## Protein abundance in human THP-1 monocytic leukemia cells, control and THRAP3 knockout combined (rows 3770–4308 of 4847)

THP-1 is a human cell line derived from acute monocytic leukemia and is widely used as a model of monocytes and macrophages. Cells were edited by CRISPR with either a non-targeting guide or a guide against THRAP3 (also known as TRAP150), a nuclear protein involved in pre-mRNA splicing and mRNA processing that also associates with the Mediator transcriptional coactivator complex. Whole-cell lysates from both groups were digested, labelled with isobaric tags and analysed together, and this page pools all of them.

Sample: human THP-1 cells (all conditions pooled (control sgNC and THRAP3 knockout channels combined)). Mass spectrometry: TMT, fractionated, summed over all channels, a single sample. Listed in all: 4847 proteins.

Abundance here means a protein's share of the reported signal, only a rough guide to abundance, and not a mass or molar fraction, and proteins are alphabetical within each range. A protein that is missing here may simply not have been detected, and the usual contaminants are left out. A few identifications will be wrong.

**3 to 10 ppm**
GPANK1 (A0A1U9X7R4); (3R)-3-hydroxyacyl-CoA dehydrogenase (A0A1U9X7U3); PBX2 (A0A1U9X8A1); Epididymis secretory sperm binding protein (A0A384MTU6); Mitochondrial chaperone BCS1 (A8JZZ8); WW domain-containing oxidoreductase (A8K5I5); calcium/calmodulin-dependent protein kinase (A8K6N9); cDNA FLJ77771, highly similar to Homo sapiens replication initiator 1, mRNA (A8K9F5); FYVE, RhoGEF and PH domain-containing protein 3 (A8K9G1); cDNA FLJ77745, highly similar to Homo sapiens neutral sphingomyelinase (N-SMase) activation associated factor (NSMAF), mRNA (A8K9G4); cDNA FLJ75170, highly similar to Homo sapiens synaptotagmin-like 1, mRNA (A8KAH3); Alpha- and gamma-adaptin-binding protein p34 (AAGAB); Active breakpoint cluster region-related protein (ABR); BRCA1-A complex subunit Abraxas 1 (ABRAXAS1); Acyl-coenzyme A thioesterase 11 (ACOT11); Acyl-coenzyme A thioesterase 13 (ACOT13); Actin-related protein 5 (ACTR5); Actin-related protein 6 (ACTR6); Uncharacterized aarF domain-containing protein kinase 5 (ADCK5); AF4/FMR2 family member 4 (AFF4); Guanidino acid hydrolase, mitochondrial (AGMAT); Agrin (AGRN); Allograft inflammatory factor 1 (AIF1).
Adenylate kinase isoenzyme 6 (AK6); Dol-P-Glc:Glc(2)Man(9)GlcNAc(2)-PP-Dol alpha-1,2-glucosyltransferase (ALG10); GDP-Man:Man(3)GlcNAc(2)-PP-Dol alpha-1,2-mannosyltransferase (ALG11); Dol-P-Man:Man(5)GlcNAc(2)-PP-Dol alpha-1,3-mannosyltransferase (ALG3); Ankyrin repeat and LEM domain-containing protein 2 (ANKLE2); Ankyrin repeat and MYND domain containing 2, isoform CRA_b (ANKMY2); E3 ubiquitin-protein ligase ARIH1 (ARIH1); ARL14 effector protein (ARL14EP); Armadillo repeat-containing protein 10 (ARMC10); Damage-control phosphatase ARMT1 (ARMT1); Arf-GAP with SH3 domain, ANK repeat and PH domain-containing protein 1 (ASAP1); Activating transcription factor 6 beta (ATF6B); Cysteine protease (ATG4B); Autophagy-related protein 9A (ATG9A); V-type proton ATPase subunit D (ATP6V1D); ATP synthase mitochondrial F1 complex assembly factor 2 (ATPAF2); Aurora kinase A (AURKA); Tyrosine-protein kinase receptor UFO (AXL); cDNA, FLJ92106, highly similar to Homo sapiens adaptor-related protein complex 3, sigma 1 subunit(AP3S1), mRNA (B2R4I8); cDNA, FLJ92868, highly similar to Homo sapiens HIRA interacting protein 3 (HIRIP3), mRNA (B2R6A9); Receptor expression-enhancing protein (B2R6C4); Proton-coupled zinc antiporter SLC30A9, mitochondrial (B2R745); DNA ligase (B2RBW4).
Tudor-interacting repair regulator protein (B2RD96); cDNA, FLJ96928, highly similar to Homo sapiens candidate tumor suppressor protein (LOC57107), mRNA (B2RE48); Beta-1,3-glucosyltransferase (B3GLCT); N-acetyllactosaminide beta-1,3-N-acetylglucosaminyltransferase 2 (B3GNT2); UDP-GlcNAc:betaGal beta-1,3-N-acetylglucosaminyltransferase 7 (B3GNT7); cDNA FLJ10695 fis, clone NT2RP3000403, highly similar to WW domain-binding protein 4 (B3KMC8); cDNA FLJ14648 fis, clone NT2RP2002046, highly similar to Protein FAM48A (B3KNI1); Exocyst complex component 2 (B3KPN7); cDNA FLJ36923 fis, clone BRACE2005090, highly similar to Tetratricopeptide repeat protein 15 (B3KST6); BH3-interacting domain death agonist (B3KT21); cDNA FLJ38437 fis, clone FEBRA2016572, highly similar to Membralin (B3KTL0); cDNA FLJ43503 fis, clone PEBLM2006215, highly similar to Mitochondrial folate transporter/carrier (B3KWP3); cDNA FLJ44413 fis, clone UTERU1000337, highly similar to Ca(2+)/calmodulin-dependent protein kinase phosphatase (B3KX06); cDNA FLJ45182 fis, clone BRAWH3047692, highly similar to Homo sapiens peroxisomal LON protease like (LONPL), mRNA (B3KXC7); alpha-1,2-Mannosidase (B4DEE1); Protein misato homolog 1 (B4DF47); cDNA FLJ59194, moderately similar to Dynein light chain 2A, cytoplasmic (B4DFR2); cDNA FLJ61235, weakly similar to WD repeat protein YBL104C (B4DGE7); dimethylargininase (B4DGT0); Phosphate transporter (B4DJ71); Polypeptide N-acetylgalactosaminyltransferase (B4DL56); cDNA FLJ59923, highly similar to Cytohesin-1 (B4DLA7); cDNA FLJ60297, highly similar to Homo sapiens breast cancer metastasis-suppressor 1-like (BRMS1L), mRNA (B4DLQ5).
Distal membrane-arm assembly complex protein 2 (B4DNR0); General transcription factor IIH subunit 4 (B4DNU0); 28S ribosomal protein S10, mitochondrial (B4DP77); cDNA FLJ51920, highly similar to TATA-box-binding protein (B4DPC1); cDNA FLJ54168, highly similar to Centaurin-alpha 1 (B4DUZ7); cDNA FLJ60373, highly similar to Zinc finger CCCH domain-containing protein11A (B4DYM8); Mannosyltransferase (B4DYW0); cDNA FLJ59223, highly similar to C-Rel proto-oncogene protein (B4E1P2); DNA helicase (B4E3V6); Aspartate aminotransferase (B7Z1I2); cDNA FLJ57374 (B7Z3D1); tryptophan--tRNA ligase (B7Z6G7); Alpha-mannosidase (B7Z754); cDNA FLJ56256, highly similar to Choline/ethanolamine kinase (B7Z756); cDNA FLJ55148, highly similar to Thioredoxin domain-containing protein 9 (B7Z7A4); cDNA FLJ61724, highly similar to Shugoshin-like 2 (B7Z7S9); cAMP-dependent protein kinase (B7ZA00); B-cell receptor-associated protein (BCAP29); B-cell CLL/lymphoma 7 protein family member B (BCL7B); Beclin-1 (BECN1); Integrator complex assembly factor BRAT1 (BRAT1); Lys-63-specific deubiquitinase BRCC36 (BRCC3); Bromodomain and WD repeat domain containing 1 (BRWD1).
Chromosome 10 open reading frame 70, isoform CRA_b (C10orf70); Chromosome 11 open reading frame 57, isoform CRA_a (C11orf57); UPF0696 protein C11orf68 (C11orf68); RNA transcription, translation and transport factor protein (C14orf166); Chromosome 17 open reading frame 49 (C17orf49); UPF0690 protein C1orf52 (C1orf52); Complement C4-B (C4B); Succinate dehydrogenase assembly factor 4, mitochondrial (C6orf57); CASP8-associated protein 2 (CASP8AP2); Coiled-coil domain-containing protein 12 (CCDC12); Thyroid transcription factor 1-associated protein 26 (CCDC59); Coiled-coil domain-containing protein 97 (CCDC97); Cyclin C (CCNC); Vacuolar fusion protein CCZ1 homolog B (CCZ1B); Cell division control protein 45 homolog (CDC45); Cell division cycle associated 5 (CDCA5); Cell division cycle associated 7 (CDCA7); Cyclin-dependent kinase 2 (CDK2); Centromere protein N (CENPN); Centrosomal protein 43 (CEP43); Craniofacial development protein 1 (CFDP1); Cell growth regulator with EF hand domain protein 1 (CGREF1); Coiled-coil-helix-coiled-coil-helix domain containing 4, isoform CRA_a (CHCHD4).
DNA helicase (CHD1); Checkpoint kinase 2 (CHEK2); Hexosyltransferase (CHPF2); Chromosome transmission fidelity factor 18 (CHTF18); Protein Churchill (CHURC1); Protein capicua homolog (CIC); Corepressor interacting with RBPJ 1 (CIR1); Metal transporter CNNM3 (CNNM3); CCR4-NOT transcription complex subunit 2 (CNOT2); Centriolin (CNTRL); Conserved oligomeric Golgi complex subunit 2 (COG2); Conserved oligomeric Golgi complex subunit 3 (COG3); Conserved oligomeric Golgi complex subunit 6 (COG6); Conserved oligomeric Golgi complex subunit 7 (COG7); COP9 signalosome complex subunit 7b (COPS7B); COP9 signalosome subunit 8 (COPS8); COX4 neighbor, isoform CRA_a (COX4NB); CREB-binding protein (CREBBP); Cathepsin L1 (CTSL1); Plasma membrane ascorbate-dependent reductase CYBRD1 (CYBRD1); CXXC motif containing zinc binding protein (CZIB); Dachshund family transcription factor 1 (DACH1); Sister chromatid cohesion protein DCC1 (DCC1).
Dynactin subunit 4 (DCTN4); Dynactin subunit 5 (DCTN5); sphingolipid 4-desaturase (DEGS1); DENN domain-containing protein 4B (DENND4B); DNAation factor, 45kDa, alpha polypeptide, isoform CRA_b (DFFA); Deoxyhypusine synthase (DHPS); Protein diaphanous homolog 3 (DIAPH3); [tau protein] kinase (DKFZp686D0638); Discs large MAGUK scaffold protein 1 (DLG1); DnaJ homolog subfamily C member 17 (DNAJC17); DnaJ homolog subfamily C member 21 (DNAJC21); DNA (cytosine-5)-methyltransferase 3A (DNMT3A); 5-hydroxymethyl-dUMP N-hydrolase (DNPH1); Dipeptidyl peptidase 9 (DPP9); Developmentally-regulated GTP-binding protein 2 (DRG2); Desmoglein-2 (DSG2); Kinetochore-associated protein DSN1 homolog (DSN1); tRNA-dihydrouridine(47) synthase [NAD(P)(+)]-like (DUS3L); Dynein light chain Tctex-type 1 (DYNLT1); Transcription factor E2F4 (E2F4); ELL associated factor 2 (EAF2); Evolutionarily conserved signaling intermediate in Toll pathway, mitochondrial (ECSIT); Protein ECT2 (ECT2).
Enhancer of mRNA decapping 3 (EDC3); Selenocysteine-specific elongation factor (EEFSEC); Elongation factor like GTPase 1 (EFL1); Translation initiation factor eIF2B subunit gamma (EIF2B3); Eukaryotic translation initiation factor 4E family member 2 (EIF4E2); Eukaryotic translation initiation factor 4E-binding protein 1 (EIF4EBP1); Eukaryotic translation initiation factor 4 gamma 3 (EIF4G3); EMILIN-2 (EMILIN2); Bis(5'-adenosyl)-triphosphatase ENPP4 (ENPP4); DNA repair endonuclease XPF (ERCC4); Splicing factor ESS-2 homolog (ESS2); Fatty-acid amide hydrolase 1 (FAAH); Oxaloacetate tautomerase FAHD2A, mitochondrial (FAHD2A); Protein FAM136A (FAM136A); Protein FAM177A1 (FAM177A1); Uncharacterized protein FAM241A (FAM241A); Protein FAM91A1 (FAM91A1); FAST kinase domain-containing protein 5, mitochondrial (FASTKD5); fructose-bisphosphatase (FBP1); F-box/LRR-repeat protein 12 (FBXL12); F-box/LRR-repeat protein 6 (FBXL6); F-box only protein 11 (FBXO11); Adrenodoxin, mitochondrial (FDX1).
ATP-dependent NAD(P)H-hydrate dehydratase (FLJ10769); Flotillin (FLOT1); Fibronectin (FN1); Formin binding protein 1 (FNBP1); Forkhead box J3 (FOXJ3); Forkhead box P4 (FOXP4); FRY microtubule binding protein (FRY); UAP56-interacting factor (FYTTD1); N-acetylgalactosamine-6-sulfatase (GALNS); GATA zinc finger domain-containing protein 1 (GATAD1); GRIP and coiled-coil domain-containing protein 2 (GCC2); Intron Large complex component GCFC2 (GCFC2); Beta-1,3-galactosyl-O-glycosyl-glycoprotein beta-1,6-N-acetylglucosaminyltransferase (GCNT1); Glycerophosphodiester phosphodiesterase 1 (GDE1); Gem nuclear organelle associated protein 2 (GEMIN2); GIT ArfGAP 1 (GIT1); GMP reductase (GMPR2); Guanine nucleotide-binding protein G(I)/G(S)/G(T) subunit beta-2 (GNB2); G protein nucleolar 3 like (GNL3L); Golgin A4 (GOLGA4); Golgin subfamily A member 8N (GOLGA8N); Golgi phosphoprotein 3-like (GOLPH3L); Cell surface A33 antigen (GPA33).
K-glypican (GPC4); alanine transaminase (GPT2); Transcription initiation factor IIE subunit beta (GTF2E2); GTP binding protein 2, isoform CRA_a (GTPBP2); Family with sequence similarity 112, member B, isoform CRA_b (GTSF1); Glucoside xylosyltransferase 1 (GXYLT1); Glycophorin-C (GYPC); GDNF-inducible zinc finger protein 1 (GZF1); HECT domain E3 ubiquitin protein ligase 4 (HECTD4); Prostaglandin reductase 2 (HEL-S-298); Probable E3 ubiquitin-protein ligase HERC6 (HERC6); Hypoxia-inducible factor 1-alpha inhibitor (HIF1AN); GTPase, IMAP family member 2, isoform CRA_c (HIMAP2); Holliday junction recognition protein (HJURP); hexokinase (HK3); Hyaluronan mediated motility receptor (HMMR); 4-hydroxyphenylpyruvate dioxygenase-like protein (HPDL); Histone PARylation factor 1 (HPF1); BLOC-2 complex member HPS6 (HPS6); RNA editing deaminase 1 (hRED1); 2-iminobutanoate/2-iminopropanoate deaminase (HRSP12); HCLS1-binding protein 3 (HS1BP3); Heat shock transcription factor 1 (HSF1).
Putative heat shock protein HSP 90-beta 2 (HSP90AB2P); Hyaluronidase-3 (HYAL3); Protein-S-isoprenylcysteine O-methyltransferase (ICMT); Isopentenyl-diphosphate Delta-isomerase 1 (IDI1); Interferon-induced transmembrane protein 3 (IFITM3); Immunoglobulin superfamily member 1 (IGSF1); Inhibitor of growth family member 5 (ING5); SOSS complex subunit C (INIP); Type II inositol 1,4,5-trisphosphate 5-phosphatase (INPP5B); Ras GTPase-activating-like protein IQGAP2 (IQGAP2); Iron-responsive element binding protein 2, isoform CRA_a (IREB2); Interferon regulatory factor 2-binding protein 1 (IRF2BP1); E3 ubiquitin-protein ligase (ITCH); Integral membrane protein 2C (ITM2C); Inositol 1,4,5-trisphosphate receptor-interacting protein (ITPRIP); Intersectin 2 (ITSN2); Transcription factor JunD (JUND); KAT8 regulatory NSL complex subunit 3 (KANSL3); Histone acetyltransferase KAT2B (KAT2B); Katanin p60 ATPase-containing subunit A1 (KATNA1); Lysine-specific demethylase 3A (KDM3A); Lysine-specific demethylase 4B (KDM4B); [histone H3]-trimethyl-L-lysine(4) demethylase (KDM5C).
Kinesin-like protein KIF15 (KIF15); Krueppel-like factor 13 (KLF13); Kelch-like protein 22 (KLHL22); Kelch-like protein 36 (KLHL36); Histone-lysine N-methyltransferase KMT5C (KMT5C); L-2-hydroxyglutarate dehydrogenase (L2HGDH); LIM domain 7 (LMO7); Dpy-30-like protein, isoform CRA_b (LOC84661); Acyl-CoA:lysophosphatidylglycerol acyltransferase 1 (LPGAT1); LPP protein (LPP); Protein LSM14 homolog A (LSM14A); Protein LSM14 homolog B (LSM14B); Lymphocyte-specific protein 1 (LSP1); Protein LTV1 homolog (LTV1); Glycoprotein endo-alpha-1,2-mannosidase (MANEA); Microtubule-associated protein 10 (MAP10); Mitogen-activated protein kinase kinase kinase kinase 1 (MAP4K1); MAP kinase-activated protein kinase 2 (MAPKAPK2); MAU2 chromatid cohesion factor homolog (MAU2); Multiple coagulation factor deficiency protein 2 (MCFD2); Microspherule protein 1 (MCRS1); Enoyl-[acyl-carrier-protein] reductase, mitochondrial (MECR); Mediator of RNA polymerase II transcription subunit 13 (MED13).
Mediator of RNA polymerase II transcription subunit 20 (MED20); MADS box transcription enhancer factor 2, polypeptide C (Myocyte enhancer factor 2C), isoform CRA_b (MEF2C); RNA N(6)-adenosine-methyltransferase METTL16 (METTL16); Methylated-DNA--protein-cysteine methyltransferase (MGMT); E3 ubiquitin-protein ligase MIB1 (MIB1); Calcium uptake protein 1, mitochondrial (MICU1); Calcium uptake protein 2, mitochondrial (MICU2); Protein ENL (MLLT1); Protein AF-10 (MLLT10); Malonyl-CoA decarboxylase, mitochondrial (MLYCD); MMS19 nucleotide excision repair protein homolog (MMS19); RNA helicase (MOV10); 39S ribosomal protein L28, mitochondrial (MRPL28); 39S ribosomal protein L30, mitochondrial (MRPL30); Large ribosomal subunit protein mL50 (MRPL50); Mitochondrial ribosomal protein S16 (MRPS16); Small ribosomal subunit protein mS26 (MRPS26); Mitochondrial ribosomal protein S34 (MRPS34); Male-specific lethal 1 homolog (MSL1); MSL complex subunit 3B (MSL3B); Methylsterol monooxygenase 1 (MSMO1); Metastasis associated 1 family member 3 (MTA3); Mitochondrial ribosome-associated GTPase 2 (MTG2).
Protein MTO1 homolog, mitochondrial (MTO1); Mitochondrial transcription rescue factor 1 (MTRES1); Metaxin 2 (MTX2); Diphosphomevalonate decarboxylase (MVD); Transcriptional activator Myb (MYB); Glutamine-dependent NAD(+) synthetase (NADSYN1); N-acetyltransferase 14 (putative) (NAT14); Neurobeachin like 2 (NBEAL2); Condensin-2 complex subunit H2 (NCAPH2); SH2/SH3 adapter protein NCK1 (NCK1); Cytoplasmic protein NCK2 (NCK2); NCK-interacting protein with SH3 domain (NCKIPSD); Protein NDRG3 (NDRG3); NADH dehydrogenase [ubiquinone] 1 beta subcomplex subunit 1 (NDUFB1); NADH dehydrogenase [ubiquinone] 1 beta subcomplex subunit 9 (NDUFB9); Adaptin ear-binding coat-associated protein 2 (NECAP2); Negative elongation factor B (NELFB); Nuclear factor of activated T cells 3 (NFATC3); Nuclear factor NF-kappa-B p100 subunit (NFKB2); Transcriptional repressor NF-X1 (NFX1); NHL repeat-containing protein 3 (NHLRC3); Ninein (NIN); Nischarin (NISCH).
NIN1 (RPN12) binding protein 1 homolog (NOB1); Nuclear protein, ataxia-telangiectasia locus (NPAT); Nuclear receptor-binding protein (NRBP1); Nuclear exosome regulator NRDE2 (NRDE2); Histone-lysine N-methyltransferase, H3 lysine-36 specific (NSD1); 28S rRNA (cytosine-C(5))-methyltransferase (NSUN5); Cytosolic Fe-S cluster assembly factor NUBP1 (NUBP1); Uridine diphosphate glucose pyrophosphatase NUDT14 (NUDT14); Acyl-coenzyme A diphosphatase NUDT19 (NUDT19); Diphosphoinositol polyphosphate phosphohydrolase 1 (NUDT3); Kinetochore protein Nuf2 (NUF2); Nucleoporin like 2 (NUPL2); NTF2-related export protein 1 (NXT1); Protein O-GlcNAcase (OGA); Oxidation resistance protein 1 (OXR1); Phosphofurin acidic cluster sorting protein 1 (PACS1); non-specific serine/threonine protein kinase (PAK1); Phosphatase domain containing paladin 1 (PALD1); PALM2-AKAP2 fusion protein (PALM2AKAP2); Poly [ADP-ribose] polymerase (PARP2); Protein PAT1 homolog 1 (PATL1); PAX-interacting protein 1 (PAXIP1); Polycomb group RING finger protein 6 (PCGF6).
Programmed cell death 10 (PDCD10); cGMP-inhibited 3',5'-cyclic phosphodiesterase 3B (PDE3B); [Pyruvate dehydrogenase (acetyl-transferring)] kinase isozyme 1, mitochondrial (PDK1); [Pyruvate dehydrogenase (acetyl-transferring)] kinase isozyme 3, mitochondrial (PDK3); PDZ and LIM domain protein 5 (PDLIM5); Pyridoxal-dependent decarboxylase domain-containing protein 1 (PDXDC1); PDZ domain-containing protein 8 (PDZD8); Epididymis secretory sperm binding protein (PEF1); Peroxisomal membrane protein PEX13 (PEX13); Peroxisomal biogenesis factor 16 (PEX16); Phosphoacetylglucosamine mutase (PGM3); PHD finger protein 12 (PHF12); Phosphatidylinositol 4-kinase type 2-beta (PI4K2B); PIBF1 protein (PIBF1); Mannosyltransferase (PIGB); GPI ethanolamine phosphate transferase 2 (PIGG); GPI ethanolamine phosphate transferase 1 (PIGN); Type 1 phosphatidylinositol 4,5-bisphosphate 4-phosphatase (PIP4P1); Phosphatidylinositol-4-phosphate 5-kinase type 1 gamma (PIP5K1C); Membrane-associated tyrosine- and threonine-specific cdc2-inhibitory kinase (PKMYT1); Serine/threonine-protein kinase N2 (PKN2); Lysosomal phospholipase A and acyltransferase (PLA2G15); Phospholipase B-like 1 (PLBD1).
Phospholipase D1 (PLD1); Xaa-Arg dipeptidase (PM20D2); DNA polymerase (POLA1); Protein POLR1D, isoform 2 (POLR1D); DNA-directed RNA polymerase II subunit RPB9 (POLR2I); Nuclear envelope pore membrane protein POM 121C (POM121C); Inositol hexakisphosphate and diphosphoinositol-pentakisphosphate kinase (PPIP5K2); Protein phosphatase 1 regulatory inhibitor subunit 2 (PPP1R2); Protein activator of interferon induced protein kinase EIF2AK2 (PRKRA); Mitochondrial ribonuclease P catalytic subunit (PRORP); Proteasome activator subunit 3 interacting protein 1 (PSME3IP1); phosphoserine phosphatase (PSPH); Prostaglandin F2 receptor negative regulator (PTGFRN); Receptor-type tyrosine-protein phosphatase alpha (PTPRA); PWWP domain-containing protein 2A (PWWP2A); DNA dC->dU-editing enzyme APOBEC-3G (Q05JX5); HOOK3-RET fusion protein (Q2VJ45); DNA-directed RNA polymerase (Q59E91); Homer homolog 3 (Drosophila) (Q5U0L9); Opa-interacting protein OIP1 (Q71V88); Fibulin-1 (Q8NBH6); cDNA FLJ13293 fis, clone OVARC1001188 (Q9H8R6); Krueppel-related zinc finger protein SBZF5 (Q9HD72).
cDNA FLJ20837 fis, clone ADKA02602 (Q9NWI4); CGI-111 protein (Q9Y3B5); Glutamine-rich 1 (QRICH1); Queuine tRNA-ribosyltransferase catalytic subunit 1 (QTRT1); Queuine tRNA-ribosyltransferase accessory subunit 2 (QTRT2); RAB23, member RAS oncogene family, isoform CRA_a (RAB23); Ras-related protein Rab-24 (RAB24); Ras-related protein Rab-43 (RAB43); Rab GTPase-binding effector protein 2 (RABEP2); RAF proto-oncogene serine/threonine-protein kinase (RAF1); RNA guanine-N7 methyltransferase activating subunit (RAMAC); Ras GTPase-activating protein 2 (RASA2); RAS guanyl-releasing protein 4 (RASGRP4); Ras association domain-containing protein 2 (RASSF2); RNA-binding protein 4B (RBM4B); ATP-dependent DNA helicase Q4 (RECQL4); N-acylglucosamine 2-epimerase (RENBP); Reticulophagy regulator family member 3 (RETREG3); All-trans-retinol 13,14-reductase (RETSAT); Mitochondrial Rho GTPase 1 (RHOT1); Rapamycin-insensitive companion of mTOR (RICTOR); Serine/threonine-protein kinase RIO2 (RIOK2); E3 ubiquitin-protein transferase RMND5A (RMND5A).
Ribonuclease (RNASEH2A); E3 ubiquitin-protein ligase RNF113A (RNF113A); E3 ubiquitin-protein ligase RNF114 (RNF114); RING-type E3 ubiquitin transferase (RNF126); RNA-binding region-containing protein 3 (RNPC3); Replication protein A 14 kDa subunit (RPA3); Ribulose-5-phosphate-3-epimerase (RPE); Ribosome production factor 1 (RPF1); Large ribosomal subunit protein eL38 (RPL38); Ras-related GTP-binding protein B (RRAGB); NAD(P)H oxidoreductase RTN4IP1, mitochondrial (RTN4IP1); RING1 and YY1-binding protein (RYBP); Sterol-C5-desaturase (ERG3 delta-5-desaturase homolog, fungal)-like, isoform CRA_b (SC5DL); Selenocysteine lyase (SCLY); Scm polycomb group protein homolog 1 (SCMH1); Secernin 2 (SCRN2); Protein transport protein Sec61 subunit gamma (SEC61G); Scm-like with four MBT domains protein 2 (SFMBT2); Sideroflexin-2 (SFXN2); SAGA-associated factor 29 (SGF29); Endophilin-A2 (SH3GL1); SHC-transforming protein 1 (SHC1); E3 ubiquitin-protein ligase SHPRH (SHPRH).
SID1 transmembrane family member 2 (SIDT2); Signal-regulatory protein beta-1 (SIRPB1); NAD-dependent protein deacetylase sirtuin-1 (SIRT1); Sirtuin 2 (SIRT2); SLAIN motif-containing protein 2 (SLAIN2); Stem-loop binding protein (SLBP); SLC12A2 protein (SLC12A2); Solute carrier family 12 member 4 (SLC12A4); Solute carrier family 15 member 4 (SLC15A4); Monocarboxylate transporter 2 (SLC16A7); Solute carrier family 22 member 15 isoform 7 (SLC22A15); Mitochondrial glutathione transporter SLC25A40 (SLC25A40); Mitochondrial outer membrane protein SLC25A46 (SLC25A46); Long-chain fatty acid transport protein 1 (SLC27A1); Solute carrier family 2 (Facilitated glucose transporter), member 9, isoform CRA_b (SLC2A9); UDP-galactose translocator (SLC35A2); Solute carrier family 35 member B3 (SLC35B3); Solute carrier family 35 member F2 (SLC35F2); Mothers against decapentaplegic homolog 3 (SMAD3); Mothers against decapentaplegic homolog (SMAD4); Sphingomyelin phosphodiesterase 2 (SMPD2); Vacuolar-sorting protein SNF8 (SNF8); Snurportin-1 (SNUPN).
Sorting nexin 11 (SNX11); Sterol O-acyltransferase 1 (SOAT1); Sortilin-related receptor (SORL1); SPG7 matrix AAA peptidase subunit, paraplegin (SPG7); Signal peptide peptidase like 2B (SPPL2B); Proto-oncogene tyrosine-protein kinase Src (SRC); Sterol regulatory element-binding protein 2 (SREBF2); SFRS protein kinase 2, isoform CRA_b (SRPK2); StAR-related lipid transfer protein 3 (STARD3); Striatin-4 (STRN4); SURF1-like protein (SURF1); Transcriptional adapter 3 (TADA3); Elongin-A (TCEB3); Telomere maintenance 2 (TELO2); rRNA adenine N(6)-methyltransferase (TFB2M); THUMP domain containing 3, isoform CRA_a (THUMPD3); Translocase of inner mitochondrial membrane 17B (TIMM17B); TMEM59 protein (TMEM59); Transmembrane protein 65 (TMEM65); Methyltransferase like 7A (TMT1A); TOLLIP protein (TOLLIP); Tumor protein p53-inducible protein 11 (TP53I11); Trafficking protein particle complex subunit 13 (TRAPPC13).
Trafficking protein particle complex subunit 9 (TRAPPC9); Transformation-related protein 14 (TRG14); Tripartite motif containing 59 (TRIM59); Cdc42-interacting protein 4 (TRIP10); tRNA isopentenyltransferase 1 (TRIT1); tRNA (guanine(37)-N(1))-methyltransferase (TRMT5); tRNA selenocysteine 1-associated protein 1 (TRNAU1AP); CCA tRNA nucleotidyltransferase 1, mitochondrial (TRNT1); TRPM2 protein (TRPM2); Transient receptor potential cation channel subfamily M member 4 (TRPM4); Pseudouridylate synthase TRUB1 (TRUB1); Pre-rRNA-processing protein TSR1 homolog (TSR1); Tetratricopeptide repeat domain 17 (TTC17); Ubiquitin-associated and SH3 domain-containing protein B (UBASH3B); Ubiquitin conjugating enzyme E2 O (UBE2O); UBE2Q1 protein (UBE2Q1); Ubiquitin-conjugating enzyme E2 Z (UBE2Z); E3 ubiquitin-protein ligase UBR1 (UBR1); E3 ubiquitin-protein ligase UBR2 (UBR2); Ubiquitin-fold modifier-conjugating enzyme 1 (UFC1); Ubiquitin-fold modifier 1 (UFM1); BRCA1-A complex subunit RAP80 (UIMC1); Upstream stimulatory factor 2 (USF2).
Ubiquitin specific peptidase 19 (USP19); ubiquitinyl hydrolase 1 (USP32); Ubiquitin carboxyl-terminal hydrolase 34 (USP34); Protein VAC14 homolog (VAC14); Vitamin K epoxide reductase complex subunit 1 (VKORC1); vitamin-K-epoxide reductase (warfarin-sensitive) (VKORC1L1); Vacuole membrane protein 1 (VMP1); Vacuolar protein-sorting-associated protein 36 (VPS36); Vam6/Vps39-like protein (VPS39); Vacuolar protein sorting-associated protein 51 homolog (VPS51); WASH complex subunit 2A (WASHC2A); WASH complex subunit 3 (WASHC3); WD repeat and FYVE domain containing 3 (WDFY3); WD repeat domain 41 isoform 2 (WDR41); WD repeat-containing protein 44 (WDR44); WD repeat-containing protein 55 (WDR55); WD repeat-containing protein 81 (WDR81); WD repeat domain phosphoinositide-interacting protein 2 (WIPI2); WT1 transcription factor (WT1); Tyrosine-protein kinase (YES1); SNARE protein Ykt6 (YKT6); Zinc finger and BTB domain-containing protein 10 (ZBTB10); Zinc finger and BTB domain containing 11 (ZBTB11).
Zinc finger CCHC domain-containing protein 3 (ZCCHC3); Palmitoyltransferase ZDHHC5 (ZDHHC5); Zinc finger with KRAB and SCAN domains 1 (ZKSCAN1); Zinc finger matrin-type 2 (ZMAT2); Zinc finger protein 195 (ZNF195); Zinc finger protein 280C (ZNF280C); Cytoplasmic 60S subunit biogenesis factor ZNF622 (ZNF622); Zinc-regulated GTPase metalloprotein activator 1B (ZNG1B); ZPR1 zinc finger (ZPR1); ZZ-type zinc finger-containing protein 3 (ZZZ3).